## Caenorhabditis elegans protein disulfide-isomerase (CELE_Y49E10.4) [Q9XTU8]

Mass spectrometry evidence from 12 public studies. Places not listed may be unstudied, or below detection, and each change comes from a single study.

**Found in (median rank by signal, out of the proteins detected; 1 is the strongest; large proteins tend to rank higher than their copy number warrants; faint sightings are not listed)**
• adult worm  no. 510 of 2100 (1 study)
• gonad  no. 1600 of 2500 (1 study)
• young adult  no. 2900 of 5200 (2 studies)
• whole animal  no. 3200 of 5500 (2 studies, 2500 to 3800)
• whole body  no. 3100 of 5100 (2 studies, 2700 to 3500)
• whole organism  no. 3200 of 5200 (2 studies, 3000 to 3300)

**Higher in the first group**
• adult day 10 vs adult day 1, in single whole adult Caenorhabditis elegans worms: 1.9× (n=10)

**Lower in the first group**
• mobility class C vs mobility class A, in single whole aged Caenorhabditis elegans worms: 1.5× (n=10)
• mobility class C vs mobility class B, in single whole aged Caenorhabditis elegans worms: 1.8× (n=10)
• UV-B (60 mJ/cm2, 6 h) vs mock treatment, in whole L1 larvae of Caenorhabditis elegans (wild type N2): 1.6× (n=5)
• daf-2(e1370) vs wild type, both at day 15 of adulthood, in whole adult C. elegans worms: 16× (n=4)